== Escherichia coli Lipoprotein NlpI (nlpI) [P0AFB1] ==

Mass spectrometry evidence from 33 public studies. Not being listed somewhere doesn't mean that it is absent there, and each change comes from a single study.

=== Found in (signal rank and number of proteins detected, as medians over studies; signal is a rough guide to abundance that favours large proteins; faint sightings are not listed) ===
biofilm [no. 1000 of 2400 (1 study)]
cultured cells [no. 1200 of 2100 (23 studies, middle half 1000 to 1300)]
cultured cells (Escherichia coli with Escherichia phage hildybeyeler) [no. 1400 of 2400 (1 study)]
cultured cells (Escherichia coli with Escherichia virus T7) [no. 1600 of 2700 (1 study)]

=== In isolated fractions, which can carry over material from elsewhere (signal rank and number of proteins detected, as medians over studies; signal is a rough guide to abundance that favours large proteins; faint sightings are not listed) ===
cultured cells, membrane vesicles, gradient fraction 10 [no. 250 of 1100 (1 study)]
cultured cells, membrane vesicles [no. 290 of 1500 (1 study)]
cultured cells, membrane vesicles, gradient fraction 8 [no. 350 of 2000 (1 study)]
cultured cells, membrane vesicles, gradient fraction 7 [no. 450 of 2000 (1 study)]
cultured cells, membrane vesicles, gradient fraction 11 [no. 470 of 1900 (1 study)]
cultured cells, membranes [no. 450 of 1600 (2 studies, 330 to 560)]
cultured cells, membrane vesicles, gradient fraction 6 [no. 590 of 2000 (1 study)]

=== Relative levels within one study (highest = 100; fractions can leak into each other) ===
fractions of cultured cells: membrane vesicles, gradient fraction 8 100, membrane vesicles 95, membrane vesicles, gradient fraction 10 85, membrane vesicles, gradient fraction 7 75, down to membrane vesicles, gradient fraction 2 16
fractions of cultured cells: Tris/SDS-soluble fraction 100, Tris/Triton X-100-soluble fraction 60

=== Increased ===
nitroxoline-resistant mutant M10 vs wild type, in Escherichia coli ATCC 25922 grown to early stationary phase in Mueller-Hinton broth: 1.6× (n=4)
5x rnpA49 amplification vs rnpA49 parent, both at 40 C, in Escherichia coli K-12 MG1655 cultures: 1.5× (n=2)
strain LY177 vs strain BW25113, both in glucose, in Escherichia coli cells grown in M9 minimal medium: 1.5× (n=3)

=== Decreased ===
fur ryhB double deletion vs wild type, anaerobic growth, in uropathogenic Escherichia coli CFT073 cells grown in MOPS glucose minimal medium: 1.6× (n=3)
exponential phase vs lag phase, in Escherichia coli K-12 DH5α cells grown in M9LB medium: 1.3× (n=3)
5x rnpA49 amplification vs rnpA49 parent, both at 30 C, in Escherichia coli K-12 MG1655 cultures: 1.3× (n=2)
glucose plus casamino acids vs glucose only, strain LY177, in Escherichia coli cells grown in M9 minimal medium: 1.5× (n=3)
Resc4 expression vs natural metC expression, in soluble fraction of E. coli delta metC cells grown in minimal medium to stationary phase: quantified only in metC soluble (n=3)

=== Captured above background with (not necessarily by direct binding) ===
DXPS pull-down vs blank control, in pull-downs from Escherichia coli MG1655 lysate with His-tag immobilized DXPS: 3.4× (n=3, technical repeats)
DXPS-ABP 1 adduct pull-down vs biotin control, in pull-downs from Escherichia coli MG1655 lysate with immobilized DXPS-ABP 1 adducts: 2.9× (n=3, technical repeats)

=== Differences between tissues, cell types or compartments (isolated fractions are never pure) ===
Tris/Triton X-100-soluble fraction vs Tris-soluble fraction, in Escherichia coli K-12 MG1655 cells grown in LB to early stationary phase: quantified only in Triton-soluble (n=3)
Tris/SDS-soluble fraction vs Tris-soluble fraction, in Escherichia coli K-12 MG1655 cells grown in LB to early stationary phase: quantified only in SDS-soluble (n=3)